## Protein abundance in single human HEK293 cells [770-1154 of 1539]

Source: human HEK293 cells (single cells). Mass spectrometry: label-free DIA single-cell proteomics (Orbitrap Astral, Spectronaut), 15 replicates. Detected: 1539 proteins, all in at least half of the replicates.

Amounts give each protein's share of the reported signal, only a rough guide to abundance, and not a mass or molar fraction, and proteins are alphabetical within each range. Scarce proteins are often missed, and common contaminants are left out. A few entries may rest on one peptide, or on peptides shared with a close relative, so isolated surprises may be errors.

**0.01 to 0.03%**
AASDHPPT – L-aminoadipate-semialdehyde dehydrogenase-phosphopantetheinyl transferase
ABCF2 – ATP-binding cassette sub-family F member 2
ABRACL – Costars family protein ABRACL
ACO2 – Aconitate hydratase, mitochondrial
ACOT7 – Cytosolic acyl coenzyme A thioester hydrolase
ACTR2 – Actin-related protein 2
ADRM1 – Proteasomal ubiquitin receptor ADRM1
AGK – Acylglycerol kinase, mitochondrial
AIMP1 – Aminoacyl tRNA synthase complex-interacting multifunctional protein 1
AK1 – Adenylate kinase isoenzyme 1
AKR1B1 – Aldo-keto reductase family 1 member B1
ALDH9A1 – 4-trimethylaminobutyraldehyde dehydrogenase
ANXA7 – Annexin A7
AP1G1 – AP-1 complex subunit gamma-1
AP2B1 – AP-2 complex subunit beta
APMAP – Adipocyte plasma membrane-associated protein
ARCN1 – Coatomer subunit delta
ARL3 – ADP-ribosylation factor-like protein 3
ARPC2 – Actin-related protein 2/3 complex subunit 2
ARPC3 – Actin-related protein 2/3 complex subunit 3
ATP2A2 – Sarcoplasmic/endoplasmic reticulum calcium ATPase 2
ATP5F1E/ATP5F1EP2 – ATP synthase F(1) complex subunit epsilon, mitochondrial
ATP6V1A – V-type proton ATPase catalytic subunit A
BCAP31 – B-cell receptor-associated protein 31
BCCIP – BRCA2 and CDKN1A-interacting protein
BCLAF1 – Bcl-2-associated transcription factor 1
BLVRA – Biliverdin reductase A
BPNT1 – 3'(2'),5'-bisphosphate nucleotidase 1
BTF3L4 – Transcription factor BTF3 homolog 4
BUB3 – Mitotic checkpoint protein BUB3
CARHSP1 – Calcium-regulated heat-stable protein 1
CCAR2 – Cell cycle and apoptosis regulator protein 2
CDC37 – Hsp90 co-chaperone Cdc37
CDK2 – Cyclin-dependent kinase 2
CHERP – Calcium homeostasis endoplasmic reticulum protein
CISD1 – CDGSH iron-sulfur domain-containing protein 1
CKAP4 – Cytoskeleton-associated protein 4
CLIC4 – Chloride intracellular channel protein 4
CLNS1A – Methylosome subunit pICln
COMT – Catechol O-methyltransferase
COPE – Coatomer subunit epsilon
COPG1 – Coatomer subunit gamma-1
COPG2 – Coatomer subunit gamma-2
COPS4 – COP9 signalosome complex subunit 4
CORO1C – Coronin-1C
COTL1 – Coactosin-like protein
CPNE8 – Copine-8
CPSF6 – Cleavage and polyadenylation specificity factor subunit 6
CSTF2 – Cleavage stimulation factor subunit 2
CUL4B – Cullin-4B
DARS2 – Aspartate--tRNA ligase, mitochondrial
DAZAP1 – DAZ-associated protein 1
DCTN2 – Dynactin subunit 2
DDX46 – Probable ATP-dependent RNA helicase DDX46
DDX6 – Probable ATP-dependent RNA helicase DDX6
DFFA – DNA fragmentation factor subunit alpha
DKC1 – H/ACA ribonucleoprotein complex subunit DKC1
DNAJA2 – DnaJ homolog subfamily A member 2
DNAJB1 – DnaJ homolog subfamily B member 1
DNAJB11 – DnaJ homolog subfamily B member 11
DNAJC9 – DnaJ homolog subfamily C member 9
DNM1L – Dynamin-1-like protein
DNM2 – Dynamin-2
DPM1 – Dolichol-phosphate mannosyltransferase subunit 1
DSP – Desmoplakin
DSTN – Destrin
DYNC1I2 – Cytoplasmic dynein 1 intermediate chain 2
DYNLL1 – Dynein light chain 1, cytoplasmic
EBP – 3-beta-hydroxysteroid-Delta(8),Delta(7)-isomerase
EIF2A – Eukaryotic translation initiation factor 2A
EIF2B1 – Translation initiation factor eIF2B subunit alpha
EIF3J – Eukaryotic translation initiation factor 3 subunit J
EIF5B – Eukaryotic translation initiation factor 5B
FARSA – Phenylalanine--tRNA ligase alpha subunit
FARSB – Phenylalanine--tRNA ligase beta subunit
FXR2 – RNA-binding protein FXR2
G6PD – Glucose-6-phosphate 1-dehydrogenase
GAR1 – H/ACA ribonucleoprotein complex subunit 1
GDI1 – Rab GDP dissociation inhibitor alpha
GFPT1 – Glutamine--fructose-6-phosphate aminotransferase [isomerizing] 1
GLOD4 – Glyoxalase domain-containing protein 4
GLUD1 – Glutamate dehydrogenase 1, mitochondrial
GNL3 – Guanine nucleotide-binding protein-like 3
GPS1 – COP9 signalosome complex subunit 1
GRPEL1 – GrpE protein homolog 1, mitochondrial
GTPBP4 – GTP-binding protein 4
H1-10 – Histone H1.10
HACD3 – Very-long-chain (3R)-3-hydroxyacyl-CoA dehydratase 3
HADH – Hydroxyacyl-coenzyme A dehydrogenase, mitochondrial
HADHB – Trifunctional enzyme subunit beta, mitochondrial
HCFC1 – Host cell factor 1
HEATR1 – HEAT repeat-containing protein 1
HK1 – Hexokinase-1
HNRNPH2 – Heterogeneous nuclear ribonucleoprotein H2
HNRNPH3 – Heterogeneous nuclear ribonucleoprotein H3
HNRNPUL1 – Heterogeneous nuclear ribonucleoprotein U-like protein 1
HP1BP3 – Heterochromatin protein 1-binding protein 3
HSD17B12 – Very-long-chain 3-oxoacyl-CoA reductase
HSPA14 – Heat shock 70 kDa protein 14
HSPB1 – Heat shock protein beta-1
IDH1 – Isocitrate dehydrogenase [NADP] cytoplasmic
IDH3A – Isocitrate dehydrogenase [NAD] subunit alpha, mitochondrial
IDI1 – Isopentenyl-diphosphate Delta-isomerase 1
IK – Protein Red
ISOC1 – Isochorismatase domain-containing protein 1
ITPA – Inosine triphosphate pyrophosphatase
KARS1 – Lysine--tRNA ligase
LARP1 – La-related protein 1
LETM1 – Mitochondrial proton/calcium exchanger protein
LMAN2 – Vesicular integral-membrane protein VIP36
LMNA – Prelamin-A/C
LSM12 – Protein LSM12
LSM6 – U6 snRNA-associated Sm-like protein LSm6
LSM7 – U6 snRNA-associated Sm-like protein LSm7
LUC7L2 – Putative RNA-binding protein Luc7-like 2
LYAR – Cell growth-regulating nucleolar protein
MAD2L1 – Mitotic spindle assembly checkpoint protein MAD2A
MAGED2 – Melanoma-associated antigen D2
MAP4 – Microtubule-associated protein 4
MAPK1 – Mitogen-activated protein kinase 1
MCM7 – DNA replication licensing factor MCM7
MGST1 – Microsomal glutathione S-transferase 1
MGST3 – Glutathione S-transferase 3, mitochondrial
MRI1 – Methylthioribose-1-phosphate isomerase
MRPL46 – Large ribosomal subunit protein mL46
MRTO4 – mRNA turnover protein 4 homolog
MSH2 – DNA mismatch repair protein Msh2
MT-ATP6 – ATP synthase F(0) complex subunit a
MTHFD2 – Bifunctional methylenetetrahydrofolate dehydrogenase/cyclohydrolase, mitochondrial
MTREX – Exosome RNA helicase MTR4
MYH9 – Myosin-9
NAA50 – N-alpha-acetyltransferase 50
NANS – N-acetylneuraminate-9-phosphate synthase
NARS1 – Asparagine--tRNA ligase, cytoplasmic
NAT10 – RNA cytidine acetyltransferase
NDUFA8 – NADH dehydrogenase [ubiquinone] 1 alpha subcomplex subunit 8
NDUFS2 – NADH dehydrogenase [ubiquinone] iron-sulfur protein 2, mitochondrial
NMT1 – Glycylpeptide N-tetradecanoyltransferase 1
NOP56 – Nucleolar protein 56
NSUN2 – RNA cytosine C(5)-methyltransferase NSUN2
PAFAH1B1 – Platelet-activating factor acetylhydrolase IB subunit beta
PBDC1 – Protein PBDC1
PCBD1 – Pterin-4-alpha-carbinolamine dehydratase
PCNP – PEST proteolytic signal-containing nuclear protein
PDCD6IP – Programmed cell death 6-interacting protein
PES1 – Pescadillo homolog
PFDN2 – Prefoldin subunit 2
PFKL – ATP-dependent 6-phosphofructokinase, liver type
PFKM – ATP-dependent 6-phosphofructokinase, muscle type
PGAM5 – Serine/threonine-protein phosphatase PGAM5, mitochondrial
PGM1 – Phosphoglucomutase-1
PITPNB – Phosphatidylinositol transfer protein beta isoform
POLR2E – DNA-directed RNA polymerases I, II, and III subunit RPABC1
PPA2 – Inorganic pyrophosphatase 2, mitochondrial
PPAT – Amidophosphoribosyltransferase
PPID – Peptidyl-prolyl cis-trans isomerase D
PPP1CC – Serine/threonine-protein phosphatase PP1-gamma catalytic subunit
PPP5C – Serine/threonine-protein phosphatase 5
PRDX4 – Peroxiredoxin-4
PRPF40A – Pre-mRNA-processing factor 40 homolog A
PRPF8 – Pre-mRNA-processing-splicing factor 8
PSMC6 – 26S proteasome regulatory subunit 10B
PSMD4 – 26S proteasome non-ATPase regulatory subunit 4
PSME1 – Proteasome activator complex subunit 1
PSME2 – Proteasome activator complex subunit 2
PSPC1 – Paraspeckle component 1
QARS1 – Glutamine--tRNA ligase
RAB10 – Ras-related protein Rab-10
RAB14 – Ras-related protein Rab-14
RAB2A – Ras-related protein Rab-2A
RAB5C – Ras-related protein Rab-5C
RBM17 – Splicing factor 45
RBM25 – RNA-binding protein 25
RBM4B – RNA-binding protein 4B
RFC2 – Replication factor C subunit 2
RHOA – Transforming protein RhoA
RPA2 – Replication protein A 32 kDa subunit
RPL36A – Large ribosomal subunit protein eL42
RRM1 – Ribonucleoside-diphosphate reductase large subunit
RTN4 – Reticulon-4
SAE1 – SUMO-activating enzyme subunit 1
SAFB – Scaffold attachment factor B1
SAR1A – Small COPII coat GTPase SAR1A
SDHA – Succinate dehydrogenase [ubiquinone] flavoprotein subunit, mitochondrial
SDHB – Succinate dehydrogenase [ubiquinone] iron-sulfur subunit, mitochondrial
SEC11A – Signal peptidase complex catalytic subunit SEC11A
SF3A1 – Splicing factor 3A subunit 1
SF3B4 – Splicing factor 3B subunit 4
SKIC8 – Superkiller complex protein 8
SLC1A5 – Neutral amino acid transporter B(0)
SLC25A13 – Electrogenic aspartate/glutamate antiporter SLC25A13, mitochondrial
SMARCA5 – SWI/SNF-related matrix-associated actin-dependent regulator of chromatin subfamily A member 5
SMC1A – Structural maintenance of chromosomes protein 1A
SMC2 – Structural maintenance of chromosomes protein 2
SMU1 – WD40 repeat-containing protein SMU1
SNRPB2 – U2 small nuclear ribonucleoprotein B''
SNRPGP15/SNRPG – Putative small nuclear ribonucleoprotein G-like protein 15
SNX6 – Sorting nexin-6
SPCS3 – Signal peptidase complex subunit 3
SPTAN1 – Spectrin alpha chain, non-erythrocytic 1
SPTBN4 – Spectrin beta chain, non-erythrocytic 4
SRP54 – Signal recognition particle subunit SRP54
SRP68 – Signal recognition particle subunit SRP68
SRP72 – Signal recognition particle subunit SRP72
SRPRB – Signal recognition particle receptor subunit beta
SRRM1 – Serine/arginine repetitive matrix protein 1
SRRT – Serrate RNA effector molecule homolog
SRSF5 – Serine/arginine-rich splicing factor 5
SSR3 – Translocon-associated protein subunit gamma
STK26 – Serine/threonine-protein kinase 26
STT3A – Dolichyl-diphosphooligosaccharide--protein glycosyltransferase subunit STT3A
SUGT1 – Protein SGT1 homolog
SUMO1 – Small ubiquitin-related modifier 1
SURF4 – Surfeit locus protein 4
TCOF1 – Treacle protein
TFAM – Transcription factor A, mitochondrial
TFG – Protein TFG
TFRC – Transferrin receptor protein 1
THOC3 – THO complex subunit 3
THRAP3 – Thyroid hormone receptor-associated protein 3
TIMM50 – Mitochondrial import inner membrane translocase subunit TIM50
TIMM8B – Mitochondrial import inner membrane translocase subunit Tim8 B
TLN1 – Talin-1
TMED4 – Transmembrane emp24 domain-containing protein 4
TMED9 – Transmembrane emp24 domain-containing protein 9
TNPO1 – Transportin-1
TOMM22 – Mitochondrial import receptor subunit TOM22 homolog
TOMM40 – Mitochondrial import receptor subunit TOM40 homolog
TXLNA – Alpha-taxilin
TXNDC5 – Thioredoxin domain-containing protein 5
TYMS – Thymidylate synthase
U2SURP – U2 snRNP-associated SURP motif-containing protein
UBA2 – SUMO-activating enzyme subunit 2
UBQLN4 – Ubiquilin-4
UBTF – Nucleolar transcription factor 1
UFM1 – Ubiquitin-fold modifier 1
UPF1 – Regulator of nonsense transcripts 1
UQCRB – Cytochrome b-c1 complex subunit 7
UQCRC1 – Cytochrome b-c1 complex subunit 1, mitochondrial
UQCRC2 – Cytochrome b-c1 complex subunit 2, mitochondrial
USO1 – General vesicular transport factor p115
USP10 – Ubiquitin carboxyl-terminal hydrolase 10
USP5 – Ubiquitin carboxyl-terminal hydrolase 5
VAPA – Vesicle-associated membrane protein-associated protein A
VARS1 – Valine--tRNA ligase
VPS26B – Vacuolar protein sorting-associated protein 26B
VPS35 – Vacuolar protein sorting-associated protein 35
VRK1 – Serine/threonine-protein kinase VRK1
WARS1 – Tryptophan--tRNA ligase, cytoplasmic
WDR1 – WD repeat-containing protein 1
XPO5 – Exportin-5
ZNF207 – BUB3-interacting and GLEBS motif-containing protein ZNF207
ZYX – Zyxin

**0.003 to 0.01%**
ACTR1B – Beta-centractin
ALDH7A1 – Alpha-aminoadipic semialdehyde dehydrogenase
ATP5MK – ATP synthase F(0) complex subunit k, mitochondrial
BAG2 – BAG family molecular chaperone regulator 2
BAG6 – Large proline-rich protein BAG6
BAZ1B – Tyrosine-protein kinase BAZ1B
CAPNS2 – Calpain small subunit 2
CAPZA2 – F-actin-capping protein subunit alpha-2
CHCHD2P9/CHCHD2 – Putative coiled-coil-helix-coiled-coil-helix domain-containing protein CHCHD2P9, mitochondrial
CHCHD3 – MICOS complex subunit MIC19
CHD4 – Chromodomain-helicase-DNA-binding protein 4
CLINT1 – Clathrin interactor 1
CNP – 2',3'-cyclic-nucleotide 3'-phosphodiesterase
CRKL – Crk-like protein
CSK – Tyrosine-protein kinase CSK
CSNK2A2 – Casein kinase II subunit alpha'
CTBP1 – C-terminal-binding protein 1
CUL3 – Cullin-3
DCTN3 – Dynactin subunit 3
DDX19A – ATP-dependent RNA helicase DDX19A
DDX27 – Probable ATP-dependent RNA helicase DDX27
DHFR – Dihydrofolate reductase
DHX30 – ATP-dependent RNA helicase DHX30
DIS3 – Exosome complex exonuclease RRP44
DLAT – Dihydrolipoyllysine-residue acetyltransferase component of pyruvate dehydrogenase complex, mitochondrial
DLD – Dihydrolipoyl dehydrogenase, mitochondrial
DPYSL2 – Dihydropyrimidinase-related protein 2
DRAP1 – Dr1-associated corepressor
DYNC1LI1 – Cytoplasmic dynein 1 light intermediate chain 1
EBNA1BP2 – Probable rRNA-processing protein EBP2
EIF4A2 – Eukaryotic initiation factor 4A-II
EIF4G2 – Eukaryotic translation initiation factor 4 gamma 2
EMG1 – Ribosomal RNA small subunit methyltransferase NEP1
EPHX1 – Epoxide hydrolase 1
ERLIN2 – Erlin-2
FTSJ3 – pre-rRNA 2'-O-ribose RNA methyltransferase FTSJ3
GNAI2 – Guanine nucleotide-binding protein G(i) subunit alpha-2
GNAI3 – Guanine nucleotide-binding protein G(i) subunit alpha-3
GNB1 – Guanine nucleotide-binding protein G(I)/G(S)/G(T) subunit beta-1
GRB2 – Growth factor receptor-bound protein 2
GRHPR – Glyoxylate reductase/hydroxypyruvate reductase
GRSF1 – G-rich sequence factor 1
GRWD1 – Glutamate-rich WD repeat-containing protein 1
H1-0 – Histone H1.0
HAT1 – Histone acetyltransferase type B catalytic subunit
HBS1L – HBS1-like protein
HELLS – Lymphoid-specific helicase
HM13 – Signal peptide peptidase
HMGA1 – High mobility group protein HMG-I/HMG-Y
HSP90AB2P – Putative heat shock protein HSP 90-beta 2
HSPA4L – Heat shock 70 kDa protein 4L
HYPK – Huntingtin-interacting protein K
KIF5B – Kinesin-1 heavy chain
KPNA4 – Importin subunit alpha-3
KPNA6 – Importin subunit alpha-7
LRRC47 – Leucine-rich repeat-containing protein 47
MACROH2A2 – Core histone macro-H2A.2
MDN1 – Midasin
MKI67 – Proliferation marker protein Ki-67
MOB1A – MOB kinase activator 1A
MSH6 – DNA mismatch repair protein Msh6
MTA2 – Metastasis-associated protein MTA2
MTHFD1L – Monofunctional C1-tetrahydrofolate synthase, mitochondrial
NAXE – NAD(P)H-hydrate epimerase
NCAPD2 – Condensin complex subunit 1
NDUFA4 – Cytochrome c oxidase subunit NDUFA4
NOC3L – Nucleolar complex protein 3 homolog
NSFL1C – NSFL1 cofactor p47
NTPCR – Cancer-related nucleoside-triphosphatase
NUP107 – Nuclear pore complex protein Nup107
NUP133 – Nuclear pore complex protein Nup133
NUP155 – Nuclear pore complex protein Nup155
NUP205 – Nuclear pore complex protein Nup205
NUP62 – Nuclear pore glycoprotein p62
NXF1 – Nuclear RNA export factor 1
PDCD10 – Programmed cell death protein 10
PEPD – Xaa-Pro dipeptidase
PFN2 – Profilin-2
PGP – Glycerol-3-phosphate phosphatase
PIN1 – Peptidyl-prolyl cis-trans isomerase NIMA-interacting 1
PMPCB – Mitochondrial-processing peptidase subunit beta
PNPT1 – Polyribonucleotide nucleotidyltransferase 1, mitochondrial
POLR2H – DNA-directed RNA polymerases I, II, and III subunit RPABC3
PPP1CB – Serine/threonine-protein phosphatase PP1-beta catalytic subunit
PPP2R2A – Serine/threonine-protein phosphatase 2A 55 kDa regulatory subunit B alpha isoform
PRKAR1A – cAMP-dependent protein kinase type I-alpha regulatory subunit
PRPF4 – U4/U6 small nuclear ribonucleoprotein Prp4
RAE1 – mRNA export factor RAE1
RANBP3 – Ran-binding protein 3
REEP5 – Receptor expression-enhancing protein 5
RNPS1 – RNA-binding protein with serine-rich domain 1
S100A13 – Protein S100-A13
SAP18 – Histone deacetylase complex subunit SAP18
SEC13 – Protein SEC13 homolog
SF3B6 – Splicing factor 3B subunit 6
SGTA – Small glutamine-rich tetratricopeptide repeat-containing protein alpha
SLC25A24 – Mitochondrial adenyl nucleotide antiporter SLC25A24
SMC3 – Structural maintenance of chromosomes protein 3
SMC4 – Structural maintenance of chromosomes protein 4
SMNDC1 – Survival of motor neuron-related-splicing factor 30
SNX2 – Sorting nexin-2
SPTBN1 – Spectrin beta chain, non-erythrocytic 1
STUB1 – E3 ubiquitin-protein ligase CHIP
SYAP1 – Synapse-associated protein 1
TACO1 – Translational activator of cytochrome c oxidase 1
TCEA1 – Transcription elongation factor A protein 1
TIA1 – Cytotoxic granule associated RNA binding protein TIA1
TIMM44 – Mitochondrial import inner membrane translocase subunit TIM44
TMED10 – Transmembrane emp24 domain-containing protein 10
TOMM34 – Mitochondrial import receptor subunit TOM34
TOMM7 – Mitochondrial import receptor subunit TOM7 homolog
TOP2A – DNA topoisomerase 2-alpha
TPR – Nucleoprotein TPR
TRMT112 – Multifunctional methyltransferase subunit TRM112-like protein
TSFM – Elongation factor Ts, mitochondrial
TTC1 – Tetratricopeptide repeat protein 1
TTC4 – Tetratricopeptide repeat protein 4
TUBA3C/TUBA3D – Tubulin alpha-3C chain
TWF1 – Twinfilin-1
TXNDC12 – Thioredoxin domain-containing protein 12
TXNRD1 – Thioredoxin reductase 1, cytoplasmic
UCK2 – Uridine-cytidine kinase 2
UNC45A – Protein unc-45 homolog A
UQCRFS1 – Cytochrome b-c1 complex subunit Rieske, mitochondrial
VAMP3 – Vesicle-associated membrane protein 3
VBP1 – Prefoldin subunit 3
WDR3 – WD repeat-containing protein 3
WDR43 – WD repeat-containing protein 43
WDR82 – WD repeat-containing protein 82
XRN2 – 5'-3' exoribonuclease 2
YBX3 – Y-box-binding protein 3
YTHDF2 – YTH domain-containing family protein 2